Proteome of cultured primary skin fibroblasts from healthy human donors (rows 1–217 of 2607)

Primary skin fibroblasts from healthy people were grown in standard serum-containing medium and their whole-cell proteins were measured by label-free mass spectrometry. These cells served as the reference group in a study of Perrault syndrome type 3. That condition is caused by loss of the mitochondrial matrix peptidase ClpP, which partners with the unfoldase ClpX to degrade mitochondrial proteins.

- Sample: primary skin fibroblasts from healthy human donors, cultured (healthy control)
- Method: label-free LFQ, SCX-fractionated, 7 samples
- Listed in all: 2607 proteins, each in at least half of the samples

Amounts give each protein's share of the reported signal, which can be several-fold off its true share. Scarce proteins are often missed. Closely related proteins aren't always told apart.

gene	name	abundance (%)	found in
GAPDH	Glyceraldehyde-3-phosphate dehydrogenase	3.7	7/7
PKM	Pyruvate kinase PKM	2.7	7/7
ENO1	Alpha-enolase	2.3	7/7
LDHA	L-lactate dehydrogenase A chain	1.9	7/7
AHNAK	Neuroblast differentiation-associated protein AHNAK	1.7	7/7
CFL1	Cofilin-1	1.6	7/7
ANXA5	Annexin A5	1.6	7/7
PDIA3	Protein disulfide-isomerase A3	1.4	7/7
ANXA2/ANXA2P2	Annexin A2	1.1	7/7
FLNA	Filamin-A	1	7/7
LGALS1	Galectin-1	0.94	7/7
ANXA1	Annexin A1	0.9	7/7
HSPA8	Heat shock cognate 71 kDa protein	0.86	7/7
HSP90B1	Endoplasmin	0.79	7/7
TUBB	Tubulin beta chain	0.76	7/7
HSP90AA1	Heat shock protein HSP 90-alpha	0.74	7/7
EEF1A1/EEF1A1P5	Elongation factor 1-alpha 1	0.73	7/7
MYL6	Myosin light polypeptide 6	0.73	7/7
CALM3/CALM2/CALM1	Calmodulin-3	0.7	7/7
PFN1	Profilin-1	0.69	7/7
EEF2	Elongation factor 2	0.63	7/7
PGK1	Phosphoglycerate kinase 1	0.6	7/7
P4HB	Protein disulfide-isomerase	0.55	7/7
HSPA6/HSPA7	Heat shock 70 kDa protein 6	0.53	7/7
YWHAZ	14-3-3 protein zeta/delta	0.51	7/7
HSPA5	Endoplasmic reticulum chaperone BiP	0.51	7/7
PPIA	Peptidyl-prolyl cis-trans isomerase A	0.49	7/7
MARCKS	Myristoylated alanine-rich C-kinase substrate	0.49	7/7
COL1A1	Collagen alpha-1(I) chain	0.46	7/7
ATP5F1B	ATP synthase F(1) complex subunit beta, mitochondrial	0.45	7/7
UBA1	Ubiquitin-like modifier-activating enzyme 1	0.45	7/7
ACTN4	Alpha-actinin-4	0.42	7/7
GANAB	Neutral alpha-glucosidase AB	0.39	7/7
CALR	Calreticulin	0.38	7/7
TAGLN	Transgelin	0.38	7/7
RPS14	Small ribosomal subunit protein uS11	0.37	7/7
RRBP1	Ribosome-binding protein 1	0.37	7/7
LDHB	L-lactate dehydrogenase B chain	0.35	7/7
PLIN3	Perilipin-3	0.35	7/7
TKT	Transketolase	0.35	7/7
CYB5R3	NADH-cytochrome b5 reductase 3	0.34	7/7
HSP90AB1	Heat shock protein HSP 90-beta	0.34	7/7
ALDOA	Fructose-bisphosphate aldolase A	0.34	7/7
EEF1G	Elongation factor 1-gamma	0.34	7/7
RPL8	Large ribosomal subunit protein uL2	0.33	7/7
CAVIN1	Caveolae-associated protein 1	0.32	7/7
PTMA	Prothymosin alpha	0.31	7/7
ATP5F1A	ATP synthase F(1) complex subunit alpha, mitochondrial	0.31	7/7
SERPINH1	Serpin H1	0.3	7/7
CLTC	Clathrin heavy chain 1	0.3	7/7
FKBP9	Peptidyl-prolyl cis-trans isomerase FKBP9	0.3	7/7
HNRNPK	Heterogeneous nuclear ribonucleoprotein K	0.3	7/7
ANPEP	Aminopeptidase N	0.3	7/7
CALU	Calumenin	0.29	7/7
RPS27A/UBA52/UBB/…	Ubiquitin-ribosomal protein eS31 fusion protein	0.29	7/7
PPIB	Peptidyl-prolyl cis-trans isomerase B	0.28	7/7
PRDX1	Peroxiredoxin-1	0.28	7/7
CLIC1	Chloride intracellular channel protein 1	0.28	7/7
PSMD11	26S proteasome non-ATPase regulatory subunit 11	0.28	7/7
RPN1	Dolichyl-diphosphooligosaccharide--protein glycosyltransferase subunit 1	0.28	7/7
NNMT	Nicotinamide N-methyltransferase	0.27	7/7
VIM	Vimentin	0.26	7/7
PDIA4	Protein disulfide-isomerase A4	0.26	7/7
HSPD1	60 kDa heat shock protein, mitochondrial	0.25	7/7
EHD2	EH domain-containing protein 2	0.25	7/7
YWHAQ	14-3-3 protein theta	0.25	7/7
CKAP4	Cytoskeleton-associated protein 4	0.24	7/7
ANXA6	Annexin A6	0.24	7/7
GDI2	Rab GDP dissociation inhibitor beta	0.24	7/7
RPS3	Small ribosomal subunit protein uS3	0.24	7/7
PHGDH	D-3-phosphoglycerate dehydrogenase	0.24	7/7
FSCN1	Fascin	0.24	7/7
RPS8	Small ribosomal subunit protein eS8	0.23	7/7
MYH9	Myosin-9	0.23	7/7
RPLP0/RPLP0P6	Large ribosomal subunit protein uL10	0.23	7/7
RPL3	Large ribosomal subunit protein uL3	0.22	7/7
TXN	Thioredoxin	0.22	7/7
HMGB1/HMGB1P1	High mobility group protein B1	0.22	7/7
RPL4	Large ribosomal subunit protein uL4	0.22	7/7
RNH1	Ribonuclease inhibitor	0.22	7/7
RCN1	Reticulocalbin-1	0.22	7/7
RPL29	Large ribosomal subunit protein eL29	0.21	7/7
DPYSL2	Dihydropyrimidinase-related protein 2	0.21	7/7
CALD1	Caldesmon	0.21	7/7
NACA	Nascent polypeptide-associated complex subunit alpha	0.2	7/7
RPS6	Small ribosomal subunit protein eS6	0.2	7/7
RPSA	Small ribosomal subunit protein uS2	0.2	7/7
WDR1	WD repeat-containing protein 1	0.2	7/7
RPL7	Large ribosomal subunit protein uL30	0.2	7/7
YBX1	Y-box-binding protein 1	0.2	7/7
NCL	Nucleolin	0.19	7/7
MAP4	Microtubule-associated protein 4	0.19	7/7
COL1A2	Collagen alpha-2(I) chain	0.19	7/7
TLN1	Talin-1	0.19	7/7
ITGB1	Integrin beta-1	0.19	7/7
CAP1	Adenylyl cyclase-associated protein 1	0.18	7/7
HSPA9	Stress-70 protein, mitochondrial	0.18	7/7
ARF4	ADP-ribosylation factor 4	0.18	7/7
VDAC1	Non-selective voltage-gated ion channel VDAC1	0.18	7/7
YWHAE	14-3-3 protein epsilon	0.18	7/7
LGALS3	Galectin-3	0.18	7/7
CAPG	Macrophage-capping protein	0.17	7/7
RPN2	Dolichyl-diphosphooligosaccharide--protein glycosyltransferase subunit 2	0.17	7/7
TPI1	Triosephosphate isomerase	0.17	7/7
PDIA6	Protein disulfide-isomerase A6	0.17	7/7
UGDH	UDP-glucose 6-dehydrogenase	0.17	7/7
LAMP1	Lysosome-associated membrane glycoprotein 1	0.16	7/7
EIF4A1	Eukaryotic initiation factor 4A-I	0.16	7/7
HSPB1	Heat shock protein beta-1	0.16	7/7
HSPA1B/HSPA1A	Heat shock 70 kDa protein 1B	0.16	7/7
VCP	Transitional endoplasmic reticulum ATPase	0.16	7/7
RPS4X	Small ribosomal subunit protein eS4, X isoform	0.16	7/7
CCT2	T-complex protein 1 subunit beta	0.15	7/7
RAD23B	UV excision repair protein RAD23 homolog B	0.15	7/7
RPL6	Large ribosomal subunit protein eL6	0.15	7/7
MSN	Moesin	0.15	7/7
RPLP2	Large ribosomal subunit protein P2	0.15	7/7
EEF1D	Elongation factor 1-delta	0.15	7/7
GARS1	Glycine--tRNA ligase	0.15	7/7
DDOST	Dolichyl-diphosphooligosaccharide--protein glycosyltransferase 48 kDa subunit	0.15	7/7
PLEC	Plectin	0.15	7/7
PCBP1	Poly(rC)-binding protein 1	0.15	7/7
EIF5A/EIF5AL1	Eukaryotic translation initiation factor 5A-1	0.15	7/7
MATR3	Matrin-3	0.14	7/7
RAN	GTP-binding nuclear protein Ran	0.14	7/7
CAPZA1	F-actin-capping protein subunit alpha-1	0.14	7/7
RPS16	Small ribosomal subunit protein uS9	0.14	7/7
ALDH9A1	4-trimethylaminobutyraldehyde dehydrogenase	0.14	7/7
LAMP2	Lysosome-associated membrane glycoprotein 2	0.14	7/7
SEPTIN9	Septin-9	0.13	7/7
RPS9	Small ribosomal subunit protein uS4	0.13	7/7
MYOF	Myoferlin	0.13	7/7
DHX16	Pre-mRNA-splicing factor ATP-dependent RNA helicase DHX16	0.13	7/7
CCT8	T-complex protein 1 subunit theta	0.13	7/7
CAPNS1	Calpain small subunit 1	0.13	7/7
RPS7	Small ribosomal subunit protein eS7	0.13	7/7
PCBP2	Poly(rC)-binding protein 2	0.13	7/7
RPL22	Large ribosomal subunit protein eL22	0.13	7/7
TXNDC5	Thioredoxin domain-containing protein 5	0.13	7/7
ARCN1	Coatomer subunit delta	0.13	7/7
LMAN2	Vesicular integral-membrane protein VIP36	0.13	7/7
FLNB	Filamin-B	0.13	7/7
COL6A2	Collagen alpha-2(VI) chain	0.12	7/7
TMED10	Transmembrane emp24 domain-containing protein 10	0.12	7/7
COL6A1	Collagen alpha-1(VI) chain	0.12	7/7
RPL5	Large ribosomal subunit protein uL18	0.12	7/7
RPS20	Small ribosomal subunit protein uS10	0.12	7/7
RPS18	Small ribosomal subunit protein uS13	0.12	7/7
VAT1	Synaptic vesicle membrane protein VAT-1 homolog	0.12	7/7
CD44	CD44 antigen	0.11	7/7
PGM3	Phosphoacetylglucosamine mutase	0.11	7/7
KPNB1	Importin subunit beta-1	0.11	7/7
SND1	Staphylococcal nuclease domain-containing protein 1	0.11	7/7
FAM114A1	Protein NOXP20	0.11	7/7
HADHB	Trifunctional enzyme subunit beta, mitochondrial	0.11	7/7
SEC31A	Protein transport protein Sec31A	0.11	7/7
MYH14	Myosin-14	0.11	7/7
RPL27A	Large ribosomal subunit protein uL15	0.11	7/7
DLST	Dihydrolipoyllysine-residue succinyltransferase component of 2-oxoglutarate dehydrogenase complex, mitochondrial	0.11	7/7
IQGAP1	Ras GTPase-activating-like protein IQGAP1	0.11	7/7
GPI	Glucose-6-phosphate isomerase	0.11	7/7
CLIC4	Chloride intracellular channel protein 4	0.11	7/7
BSG	Basigin	0.1	7/7
COPA	Coatomer subunit alpha	0.1	7/7
NPM1	Nucleophosmin	0.1	7/7
AARS1	Alanine--tRNA ligase, cytoplasmic	0.1	7/7
RPL19	Large ribosomal subunit protein eL19	0.1	7/7
RPL18	Large ribosomal subunit protein eL18	0.1	7/7
RCN3	Reticulocalbin-3	0.1	7/7
HADHA	Trifunctional enzyme subunit alpha, mitochondrial	0.1	7/7
SET/SETSIP	Protein SET	0.1	7/7
DYNC1H1	Cytoplasmic dynein 1 heavy chain 1	0.1	7/7
DPYSL3	Dihydropyrimidinase-related protein 3	0.1	7/7
COL3A1	Collagen alpha-1(III) chain	0.1	7/7
RPS25	Small ribosomal subunit protein eS25	0.1	7/7
HDLBP	Vigilin	0.098	7/7
HNRNPD	Heterogeneous nuclear ribonucleoprotein D0	0.098	7/7
GLUD1/GLUD2	Glutamate dehydrogenase 1, mitochondrial	0.098	7/7
COPB2	Coatomer subunit beta'	0.098	7/7
LASP1	LIM and SH3 domain protein 1	0.098	7/7
CAPN1	Calpain-1 catalytic subunit	0.097	7/7
PRDX5	Peroxiredoxin-5, mitochondrial	0.097	7/7
CCT4	T-complex protein 1 subunit delta	0.096	7/7
ARPC2	Actin-related protein 2/3 complex subunit 2	0.096	7/7
RPL13	Large ribosomal subunit protein eL13	0.096	7/7
MVP	Major vault protein	0.095	7/7
GBE1	1,4-alpha-glucan-branching enzyme	0.095	7/7
RPS11	Small ribosomal subunit protein uS17	0.094	7/7
ARPC5	Actin-related protein 2/3 complex subunit 5	0.094	6/7
PSAT1	Phosphoserine aminotransferase	0.093	7/7
MAP1B	Microtubule-associated protein 1B	0.092	7/7
SEC23A	Protein transport protein Sec23A	0.091	7/7
G6PD	Glucose-6-phosphate 1-dehydrogenase	0.091	7/7
GOT2	Aspartate aminotransferase, mitochondrial	0.091	7/7
HYOU1	Hypoxia up-regulated protein 1	0.091	7/7
PRKCSH	Glucosidase 2 subunit beta	0.09	7/7
RPL12	Large ribosomal subunit protein uL11	0.09	7/7
ACTN1	Alpha-actinin-1	0.09	7/7
SERPINB6	Serpin B6	0.089	7/7
RPL11	Large ribosomal subunit protein uL5	0.089	7/7
RPS2	Small ribosomal subunit protein uS5	0.088	7/7
CCT7	T-complex protein 1 subunit eta	0.088	7/7
GOT1	Aspartate aminotransferase, cytoplasmic	0.085	7/7
CAV1	Caveolin-1	0.085	7/7
LRP1	Prolow-density lipoprotein receptor-related protein 1	0.085	7/7
ARHGDIA	Rho GDP-dissociation inhibitor 1	0.084	7/7
VCL	Vinculin	0.084	7/7
MDH2	Malate dehydrogenase, mitochondrial	0.084	7/7
RPS19	Small ribosomal subunit protein eS19	0.084	7/7
RACK1	Small ribosomal subunit protein RACK1	0.084	7/7
ERLIN2	Erlin-2	0.083	7/7
CNN2	Calponin-2	0.083	7/7
CTSD	Cathepsin D	0.083	7/7
AHCY	Adenosylhomocysteinase	0.083	7/7
PRDX3	Thioredoxin-dependent peroxide reductase, mitochondrial	0.082	7/7
SLC25A6	ADP/ATP translocase 3	0.082	6/7
ADH5	Alcohol dehydrogenase class-3	0.082	7/7

Glycolytic enzymes (GAPDH, pyruvate kinase PKM, alpha-enolase, lactate dehydrogenase A) rank at the very top, as expected for cultured fibroblasts that rely heavily on glycolysis. Cytoskeletal and membrane-associated proteins such as annexins, filamins, cofilin and AHNAK follow closely, along with ER chaperones and collagen I, which fits a matrix-secreting mesenchymal cell.